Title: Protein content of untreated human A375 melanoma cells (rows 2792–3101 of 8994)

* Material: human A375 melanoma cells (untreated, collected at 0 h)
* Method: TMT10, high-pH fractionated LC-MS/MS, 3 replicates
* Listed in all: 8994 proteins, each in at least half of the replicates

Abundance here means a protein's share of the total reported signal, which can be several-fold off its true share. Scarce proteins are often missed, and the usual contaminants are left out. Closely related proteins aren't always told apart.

2792. NOL7 (U3 small nucleolar RNA-associated protein NOL7)  68 ppm
2793. INTS10 (Integrator complex subunit 10)  68 ppm
2794. UBFD1 (Ubiquitin domain-containing protein UBFD1)  67 ppm
2795. KDELR1 (ER lumen protein-retaining receptor 1)  67 ppm
2796. ADO (2-aminoethanethiol dioxygenase)  67 ppm
2797. LOXL3 (Lysyl oxidase homolog 3)  67 ppm
2798. P4HA2 (Prolyl 4-hydroxylase subunit alpha-2)  67 ppm
2799. MPHOSPH8 (M-phase phosphoprotein 8)  67 ppm
2800. FARP1 (FERM, ARHGEF and pleckstrin domain-containing protein 1)  67 ppm
2801. PI4KA (Phosphatidylinositol 4-kinase alpha)  67 ppm
2802. GPAT3 (Glycerol-3-phosphate acyltransferase 3)  67 ppm
2803. MAGT1 (Dolichyl-diphosphooligosaccharide--protein glycosyltransferase subunit MAGT1)  67 ppm
2804. POLR2G (DNA-directed RNA polymerase II subunit RPB7)  67 ppm
2805. HERC4 (Probable E3 ubiquitin-protein ligase HERC4)  67 ppm
2806. SNRPD3 (Small nuclear ribonucleoprotein Sm D3)  67 ppm
2807. GCC1 (GRIP and coiled-coil domain-containing protein 1)  67 ppm
2808. MED14 (Mediator of RNA polymerase II transcription subunit 14)  67 ppm
2809. SEPTIN10 (Septin-10)  67 ppm
2810. SPTLC2 (Serine palmitoyltransferase 2)  66 ppm
2811. AKAP17A (A-kinase anchor protein 17A)  66 ppm
2812. EIF2B4 (Translation initiation factor eIF2B subunit delta)  66 ppm
2813. MAGEC2 (Melanoma-associated antigen C2)  66 ppm
2814. IWS1 (Protein IWS1 homolog)  66 ppm
2815. HTATIP2 (Protein HTATIP2)  66 ppm
2816. ECHDC1 (Ethylmalonyl-CoA decarboxylase)  66 ppm
2817. DRAP1 (Dr1-associated corepressor)  66 ppm
2818. TOP3A (DNA topoisomerase 3-alpha)  66 ppm
2819. PPP3CB (Serine/threonine-protein phosphatase 2B catalytic subunit beta isoform)  66 ppm
2820. RASA3 (Ras GTPase-activating protein 3)  66 ppm
2821. BTF3L4 (Transcription factor BTF3 homolog 4)  66 ppm
2822. ACTG1 (Actin, cytoplasmic 2)  66 ppm
2823. RNASEH2B (Ribonuclease H2 subunit B)  66 ppm
2824. COL4A2 (Collagen alpha-2(IV) chain)  66 ppm
2825. RPRD1A (Regulation of nuclear pre-mRNA domain-containing protein 1A)  66 ppm
2826. SERPINB8 (Serpin B8)  66 ppm
2827. TSC2 (Tuberin)  66 ppm
2828. MAP2K4 (Dual specificity mitogen-activated protein kinase kinase 4)  66 ppm
2829. PALLD (Palladin)  66 ppm
2830. FAHD1 (Oxaloacetate tautomerase FAHD1, mitochondrial)  66 ppm
2831. ACSS2 (Acetyl-coenzyme A synthetase, cytoplasmic)  66 ppm
2832. HKDC1 (Hexokinase HKDC1)  66 ppm
2833. HMGN3 (High mobility group nucleosome-binding domain-containing protein 3)  66 ppm
2834. NIPSNAP1 (Protein NipSnap homolog 1)  66 ppm
2835. IRF2BPL (Probable E3 ubiquitin-protein ligase IRF2BPL)  66 ppm
2836. FAM136A (Protein FAM136A)  66 ppm
2837. WDR55 (WD repeat-containing protein 55)  66 ppm
2838. S100A16 (Protein S100-A16)  66 ppm
2839. ARL8B (ADP-ribosylation factor-like protein 8B)  65 ppm
2840. AATF (Protein AATF)  65 ppm
2841. CCS (Copper chaperone for superoxide dismutase)  65 ppm
2842. DDX51 (ATP-dependent RNA helicase DDX51)  65 ppm
2843. WASL (Actin nucleation-promoting factor WASL)  65 ppm
2844. CTTNBP2NL (CTTNBP2 N-terminal-like protein)  65 ppm
2845. MRPL19 (Large ribosomal subunit protein bL19m)  65 ppm
2846. NCBP3 (Nuclear cap-binding protein subunit 3)  65 ppm
2847. BCAP29 (B-cell receptor-associated protein 29)  65 ppm
2848. DYNC1LI2 (Cytoplasmic dynein 1 light intermediate chain 2)  65 ppm
2849. TMEM126A (Transmembrane protein 126A)  65 ppm
2850. HARS2 (Histidine--tRNA ligase, mitochondrial)  65 ppm
2851. ZMYM2 (Zinc finger MYM-type protein 2)  65 ppm
2852. PPP4R1 (Serine/threonine-protein phosphatase 4 regulatory subunit 1)  65 ppm
2853. HLA-B (HLA class I histocompatibility antigen, B alpha chain)  65 ppm
2854. SLC7A5 (Large neutral amino acids transporter small subunit 1)  65 ppm
2855. NELFA (Negative elongation factor A)  65 ppm
2856. TBC1D23 (TBC1 domain family member 23)  65 ppm
2857. EHMT1 (Histone-lysine N-methyltransferase EHMT1)  65 ppm
2858. ATP6AP2 (Renin receptor)  65 ppm
2859. PDCL3 (Phosducin-like protein 3)  65 ppm
2860. ETNK1 (Ethanolamine kinase 1)  65 ppm
2861. PAWR (PRKC apoptosis WT1 regulator protein)  65 ppm
2862. RAPGEF6 (Rap guanine nucleotide exchange factor 6)  64 ppm
2863. ZCCHC3 (Zinc finger CCHC domain-containing protein 3)  64 ppm
2864. MRPS35 (Small ribosomal subunit protein mS35)  64 ppm
2865. OTUD4 (OTU domain-containing protein 4)  64 ppm
2866. TFAP2C (Transcription factor AP-2 gamma)  64 ppm
2867. LIG4 (DNA ligase 4)  64 ppm
2868. MED16 (Mediator of RNA polymerase II transcription subunit 16)  64 ppm
2869. SCPEP1 (Retinoid-inducible serine carboxypeptidase)  64 ppm
2870. GNS (N-acetylglucosamine-6-sulfatase)  64 ppm
2871. EPS8L2 (Epidermal growth factor receptor kinase substrate 8-like protein 2)  64 ppm
2872. BRD2 (Bromodomain-containing protein 2)  64 ppm
2873. CC2D1B (Coiled-coil and C2 domain-containing protein 1B)  64 ppm
2874. CDC20 (Cell division cycle protein 20 homolog)  64 ppm
2875. TRMT5 (tRNA (guanine(37)-N(1))-methyltransferase)  64 ppm
2876. UBE3C (Ubiquitin-protein ligase E3C)  64 ppm
2877. WDR44 (WD repeat-containing protein 44)  64 ppm
2878. PNKP (Bifunctional polynucleotide phosphatase/kinase)  64 ppm
2879. HIF1AN (Hypoxia-inducible factor 1-alpha inhibitor)  64 ppm
2880. PSMG2 (Proteasome assembly chaperone 2)  64 ppm
2881. OCRL (Inositol polyphosphate 5-phosphatase OCRL)  64 ppm
2882. RAB21 (Ras-related protein Rab-21)  64 ppm
2883. CFAP298 (Cilia- and flagella-associated protein 298)  64 ppm
2884. RRAGA (Ras-related GTP-binding protein A)  64 ppm
2885. EHMT2 (Histone-lysine N-methyltransferase EHMT2)  64 ppm
2886. ERLEC1 (Endoplasmic reticulum lectin 1)  64 ppm
2887. ARMC1 (Armadillo repeat-containing protein 1)  64 ppm
2888. SLC38A2 (Sodium-coupled neutral amino acid symporter 2)  64 ppm
2889. RPA3 (Replication protein A 14 kDa subunit)  64 ppm
2890. EMD (Emerin)  64 ppm
2891. PAIP2 (Polyadenylate-binding protein-interacting protein 2)  64 ppm
2892. DHX33 (ATP-dependent RNA helicase DHX33)  64 ppm
2893. GOLGA5 (Golgin subfamily A member 5)  64 ppm
2894. NEDD8-MDP1 (Magnesium-dependent phosphatase 1)  64 ppm
2895. CCDC12 (Coiled-coil domain-containing protein 12)  63 ppm
2896. PURB (Transcriptional regulator protein Pur-beta)  63 ppm
2897. AKAP1 (A-kinase anchor protein 1, mitochondrial)  63 ppm
2898. SENP3 (Sentrin-specific protease 3)  63 ppm
2899. ITPA (Inosine triphosphate pyrophosphatase)  63 ppm
2900. LOXL4 (Lysyl oxidase homolog 4)  63 ppm
2901. SPR (Sepiapterin reductase)  63 ppm
2902. NOL9 (Polynucleotide 5'-hydroxyl-kinase NOL9)  63 ppm
2903. MPDZ (Multiple PDZ domain protein)  63 ppm
2904. PPP1CB (Serine/threonine-protein phosphatase PP1-beta catalytic subunit)  63 ppm
2905. CELSR2 (Cadherin EGF LAG seven-pass G-type receptor 2)  63 ppm
2906. EXPH5 (Exophilin-5)  63 ppm
2907. PPIL1 (Peptidyl-prolyl cis-trans isomerase-like 1)  63 ppm
2908. STAU2 (Double-stranded RNA-binding protein Staufen homolog 2)  63 ppm
2909. DECR1 (2,4-dienoyl-CoA reductase [(3E)-enoyl-CoA-producing], mitochondrial)  63 ppm
2910. FTO (Alpha-ketoglutarate-dependent dioxygenase FTO)  63 ppm
2911. MID1 (E3 ubiquitin-protein ligase Midline-1)  63 ppm
2912. INPPL1 (Phosphatidylinositol 3,4,5-trisphosphate 5-phosphatase 2)  63 ppm
2913. CRYBG1 (Beta/gamma crystallin domain-containing protein 1)  63 ppm
2914. ATP5IF1 (ATPase inhibitor, mitochondrial)  63 ppm
2915. CAMSAP1 (Calmodulin-regulated spectrin-associated protein 1)  63 ppm
2916. EXOSC6 (Exosome complex component MTR3)  63 ppm
2917. QSER1 (Glutamine and serine-rich protein 1)  63 ppm
2918. NFS1 (Cysteine desulfurase)  63 ppm
2919. TAOK1 (Serine/threonine-protein kinase TAO1)  63 ppm
2920. UNG (Uracil-DNA glycosylase)  63 ppm
2921. SMG9 (Nonsense-mediated mRNA decay factor SMG9)  63 ppm
2922. POGLUT3 (Protein O-glucosyltransferase 3)  63 ppm
2923. SEMA3B (Semaphorin-3B)  63 ppm
2924. SCAMP2 (Secretory carrier-associated membrane protein 2)  63 ppm
2925. DUSP12 (Dual specificity protein phosphatase 12)  63 ppm
2926. KIF3A (Kinesin-like protein KIF3A)  62 ppm
2927. CAVIN3 (Caveolae-associated protein 3)  62 ppm
2928. MTIF2 (Translation initiation factor IF-2, mitochondrial)  62 ppm
2929. DICER1 (Endoribonuclease Dicer)  62 ppm
2930. EML2 (Echinoderm microtubule-associated protein-like 2)  62 ppm
2931. ARHGEF12 (Rho guanine nucleotide exchange factor 12)  62 ppm
2932. NUSAP1 (Nucleolar and spindle-associated protein 1)  62 ppm
2933. AARS2 (Alanine--tRNA ligase, mitochondrial)  62 ppm
2934. AIDA (Axin interactor, dorsalization-associated protein)  62 ppm
2935. RHOC (Rho-related GTP-binding protein RhoC)  62 ppm
2936. CDC123 (Translation initiation factor eIF2 assembly protein)  62 ppm
2937. ERCC4 (DNA repair endonuclease XPF)  62 ppm
2938. FERMT1 (Fermitin family homolog 1)  62 ppm
2939. CENPH (Centromere protein H)  62 ppm
2940. RIPK1 (Receptor-interacting serine/threonine-protein kinase 1)  62 ppm
2941. IMP4 (U3 small nucleolar ribonucleoprotein protein IMP4)  62 ppm
2942. GIT2 (ARF GTPase-activating protein GIT2)  62 ppm
2943. SEC61B (Protein transport protein Sec61 subunit beta)  62 ppm
2944. MARCKSL1 (MARCKS-related protein)  62 ppm
2945. STAT6 (Signal transducer and activator of transcription 6)  62 ppm
2946. GMDS (GDP-mannose 4,6 dehydratase)  62 ppm
2947. CDCP1 (CUB domain-containing protein 1)  62 ppm
2948. CLIP2 (CAP-Gly domain-containing linker protein 2)  62 ppm
2949. GPX1 (Glutathione peroxidase 1)  62 ppm
2950. CLNS1A (Methylosome subunit pICln)  62 ppm
2951. MRRF (Ribosome-recycling factor, mitochondrial)  62 ppm
2952. CTSZ (Cathepsin Z)  62 ppm
2953. INPP5K (Inositol polyphosphate 5-phosphatase K)  62 ppm
2954. MADD (MAP kinase-activating death domain protein)  62 ppm
2955. ALG2 (Alpha-1,3/1,6-mannosyltransferase ALG2)  62 ppm
2956. ACBD5 (Acyl-CoA-binding domain-containing protein 5)  62 ppm
2957. SDF4 (45 kDa calcium-binding protein)  62 ppm
2958. DCTN4 (Dynactin subunit 4)  62 ppm
2959. CSNK2B (Casein kinase II subunit beta)  61 ppm
2960. TENT4B (Terminal nucleotidyltransferase 4B)  61 ppm
2961. RNF2 (E3 ubiquitin-protein ligase RING2)  61 ppm
2962. CD2BP2 (CD2 antigen cytoplasmic tail-binding protein 2)  61 ppm
2963. PRCP (Lysosomal Pro-X carboxypeptidase)  61 ppm
2964. NAPG (Gamma-soluble NSF attachment protein)  61 ppm
2965. FNDC3B (Fibronectin type III domain-containing protein 3B)  61 ppm
2966. ADAM9 (Disintegrin and metalloproteinase domain-containing protein 9)  61 ppm
2967. HIRIP3 (HIRA-interacting protein 3)  61 ppm
2968. RNPS1 (RNA-binding protein with serine-rich domain 1)  61 ppm
2969. WDR73 (Integrator complex assembly factor WDR73)  61 ppm
2970. KIF22 (Kinesin-like protein KIF22)  61 ppm
2971. ASPSCR1 (Tether containing UBX domain for GLUT4)  61 ppm
2972. AP2A2 (AP-2 complex subunit alpha-2)  61 ppm
2973. TUBA1C (Tubulin alpha-1C chain)  61 ppm
2974. TASOR2 (Protein TASOR 2)  61 ppm
2975. SCCPDH (Saccharopine dehydrogenase-like oxidoreductase)  61 ppm
2976. HR (Lysine-specific demethylase hairless)  61 ppm
2977. RNF123 (E3 ubiquitin-protein ligase RNF123)  61 ppm
2978. TAF1 (Transcription initiation factor TFIID subunit 1)  61 ppm
2979. PREPL (Prolyl endopeptidase-like)  61 ppm
2980. TNRC6A (Trinucleotide repeat-containing gene 6A protein)  61 ppm
2981. RP2 (Protein XRP2)  61 ppm
2982. SCARB1 (Scavenger receptor class B member 1)  61 ppm
2983. MRC2 (C-type mannose receptor 2)  61 ppm
2984. RBFOX2 (RNA binding protein fox-1 homolog 2)  61 ppm
2985. USP48 (Ubiquitin carboxyl-terminal hydrolase 48)  61 ppm
2986. CASP3 (Caspase-3)  61 ppm
2987. NSUN5 (28S rRNA (cytosine-C(5))-methyltransferase)  61 ppm
2988. NELFCD (Negative elongation factor C/D)  61 ppm
2989. MAP2K7 (Dual specificity mitogen-activated protein kinase kinase 7)  61 ppm
2990. NAA35 (N-alpha-acetyltransferase 35, NatC auxiliary subunit)  61 ppm
2991. PLEKHA5 (Pleckstrin homology domain-containing family A member 5)  61 ppm
2992. TARS2 (Threonine--tRNA ligase, mitochondrial)  61 ppm
2993. PDE4DIP (Myomegalin)  61 ppm
2994. CDC37L1 (Hsp90 co-chaperone Cdc37-like 1)  61 ppm
2995. SUMF2 (Inactive C-alpha-formylglycine-generating enzyme 2)  60 ppm
2996. ATG3 (Ubiquitin-like-conjugating enzyme ATG3)  60 ppm
2997. NAGK (N-acetyl-D-glucosamine kinase)  60 ppm
2998. TIGAR (Fructose-2,6-bisphosphatase TIGAR)  60 ppm
2999. XPO6 (Exportin-6)  60 ppm
3000. NDUFV3 (NADH dehydrogenase [ubiquinone] flavoprotein 3, mitochondrial)  60 ppm
3001. CPPED1 (Serine/threonine-protein phosphatase CPPED1)  60 ppm
3002. BIRC2 (Baculoviral IAP repeat-containing protein 2)  60 ppm
3003. ZNF217 (Zinc finger protein 217)  60 ppm
3004. GCDH (Glutaryl-CoA dehydrogenase, mitochondrial)  60 ppm
3005. H2AC21 (Histone H2A type 2-B)  60 ppm
3006. ABRACL (Costars family protein ABRACL)  60 ppm
3007. NDC1 (Nucleoporin NDC1)  60 ppm
3008. ZCCHC8 (Zinc finger CCHC domain-containing protein 8)  60 ppm
3009. UBQLN4 (Ubiquilin-4)  60 ppm
3010. DENND4C (DENN domain-containing protein 4C)  60 ppm
3011. ERI3 (ERI1 exoribonuclease 3)  60 ppm
3012. IGF1R (Insulin-like growth factor 1 receptor)  60 ppm
3013. GSTK1 (Glutathione S-transferase kappa 1)  60 ppm
3014. HOMER3 (Homer protein homolog 3)  60 ppm
3015. AKT3 (RAC-gamma serine/threonine-protein kinase)  60 ppm
3016. ITGA1 (Integrin alpha-1)  60 ppm
3017. SP100 (Nuclear autoantigen Sp-100)  60 ppm
3018. RBIS (Ribosomal biogenesis factor)  60 ppm
3019. LPCAT1 (Lysophosphatidylcholine acyltransferase 1)  59 ppm
3020. E2F4 (Transcription factor E2F4)  59 ppm
3021. PRPSAP2 (Phosphoribosyl pyrophosphate synthase-associated protein 2)  59 ppm
3022. ZNG1A (Zinc-regulated GTPase metalloprotein activator 1A)  59 ppm
3023. MIA2 (Melanoma inhibitory activity protein 2)  59 ppm
3024. COG6 (Conserved oligomeric Golgi complex subunit 6)  59 ppm
3025. INTS6 (Integrator complex subunit 6)  59 ppm
3026. C8orf33 (UPF0488 protein C8orf33)  59 ppm
3027. RRAGC/RRAGD (Ras-related GTP-binding protein C)  59 ppm
3028. DIAPH2 (Protein diaphanous homolog 2)  59 ppm
3029. HERC1 (Probable E3 ubiquitin-protein ligase HERC1)  59 ppm
3030. ARHGAP29 (Rho GTPase-activating protein 29)  59 ppm
3031. NKTR (NK-tumor recognition protein)  59 ppm
3032. TANC2 (Protein TANC2)  59 ppm
3033. PTK7 (Inactive tyrosine-protein kinase 7)  59 ppm
3034. ATE1 (Arginyl-tRNA--protein transferase 1)  59 ppm
3035. NPC2 (NPC intracellular cholesterol transporter 2)  59 ppm
3036. GLMN (Glomulin)  59 ppm
3037. ACAP2 (Arf-GAP with coiled-coil, ANK repeat and PH domain-containing protein 2)  59 ppm
3038. LRP1 (Prolow-density lipoprotein receptor-related protein 1)  59 ppm
3039. EXOSC8 (Exosome complex component RRP43)  59 ppm
3040. RABGEF1 (Rab5 GDP/GTP exchange factor)  59 ppm
3041. PTPN14 (Tyrosine-protein phosphatase non-receptor type 14)  59 ppm
3042. TMCO1 (Calcium load-activated calcium channel)  59 ppm
3043. MIX23 (Protein MIX23)  59 ppm
3044. FSD1 (Fibronectin type III and SPRY domain-containing protein 1)  59 ppm
3045. PFKFB3 (6-phosphofructo-2-kinase/fructose-2,6-bisphosphatase 3)  59 ppm
3046. GSTM3 (Glutathione S-transferase Mu 3)  59 ppm
3047. OXA1L (Mitochondrial inner membrane protein OXA1L)  59 ppm
3048. MRPS2 (Small ribosomal subunit protein uS2m)  59 ppm
3049. DPH5 (Diphthine methyl ester synthase)  59 ppm
3050. GPATCH11 (G patch domain-containing protein 11)  59 ppm
3051. ORC5 (Origin recognition complex subunit 5)  59 ppm
3052. CTDP1 (RNA polymerase II subunit A C-terminal domain phosphatase)  59 ppm
3053. ATP6AP1 (V-type proton ATPase subunit S1)  59 ppm
3054. PREX1 (Phosphatidylinositol 3,4,5-trisphosphate-dependent Rac exchanger 1 protein)  59 ppm
3055. ATP6V0A1 (V-type proton ATPase 116 kDa subunit a 1)  58 ppm
3056. NLN (Neurolysin, mitochondrial)  58 ppm
3057. THEM4 (Acyl-coenzyme A thioesterase THEM4)  58 ppm
3058. STRN3 (Striatin-3)  58 ppm
3059. EMC7 (Endoplasmic reticulum membrane protein complex subunit 7)  58 ppm
3060. ENDOD1 (Endonuclease domain-containing 1 protein)  58 ppm
3061. DPF2 (Zinc finger protein ubi-d4)  58 ppm
3062. PPIG (Peptidyl-prolyl cis-trans isomerase G)  58 ppm
3063. MEMO1 (Protein MEMO1)  58 ppm
3064. CCDC9B (Coiled-coil domain-containing protein 9B)  58 ppm
3065. TRMT2A (tRNA (uracil-5-)-methyltransferase homolog A)  58 ppm
3066. SSX2 (Protein SSX2)  58 ppm
3067. IDH2 (Isocitrate dehydrogenase [NADP], mitochondrial)  58 ppm
3068. ANKRD28 (Serine/threonine-protein phosphatase 6 regulatory ankyrin repeat subunit A)  58 ppm
3069. IRF2BP2 (Interferon regulatory factor 2-binding protein 2)  58 ppm
3070. FOXRED1 (FAD-dependent oxidoreductase domain-containing protein 1)  58 ppm
3071. SNAP23 (Synaptosomal-associated protein 23)  58 ppm
3072. NOTCH2 (Neurogenic locus notch homolog protein 2)  58 ppm
3073. GPT2 (Alanine aminotransferase 2)  58 ppm
3074. RNF14 (E3 ubiquitin-protein ligase RNF14)  58 ppm
3075. FIGNL1 (Fidgetin-like protein 1)  58 ppm
3076. NECAP2 (Adaptin ear-binding coat-associated protein 2)  58 ppm
3077. ZC3H7B (Zinc finger CCCH domain-containing protein 7B)  58 ppm
3078. COPS6 (COP9 signalosome complex subunit 6)  58 ppm
3079. TRAF2 (TNF receptor-associated factor 2)  58 ppm
3080. FLRT3 (Leucine-rich repeat transmembrane protein FLRT3)  58 ppm
3081. UFM1 (Ubiquitin-fold modifier 1)  58 ppm
3082. CTCF (Transcriptional repressor CTCF)  58 ppm
3083. DOCK4 (Dedicator of cytokinesis protein 4)  58 ppm
3084. HSF1 (Heat shock factor protein 1)  58 ppm
3085. ATG5 (Autophagy protein 5)  58 ppm
3086. SCAF1 (Splicing factor, arginine/serine-rich 19)  58 ppm
3087. DSCC1 (Sister chromatid cohesion protein DCC1)  58 ppm
3088. SLC7A1 (High affinity cationic amino acid transporter 1)  58 ppm
3089. POLR2C (DNA-directed RNA polymerase II subunit RPB3)  58 ppm
3090. SMG7 (Nonsense-mediated mRNA decay factor SMG7)  58 ppm
3091. TAF15 (TATA-binding protein-associated factor 2N)  58 ppm
3092. SPG21 (Maspardin)  57 ppm
3093. MMAB (Corrinoid adenosyltransferase MMAB)  57 ppm
3094. VPS36 (Vacuolar protein-sorting-associated protein 36)  57 ppm
3095. ARF6 (ADP-ribosylation factor 6)  57 ppm
3096. RPL22 (Large ribosomal subunit protein eL22)  57 ppm
3097. LANCL1 (Glutathione S-transferase LANCL1)  57 ppm
3098. PMVK (Phosphomevalonate kinase)  57 ppm
3099. NF1 (Neurofibromin)  57 ppm
3100. NT5C2 (Cytosolic purine 5'-nucleotidase)  57 ppm
3101. HMGB3 (High mobility group protein B3)  57 ppm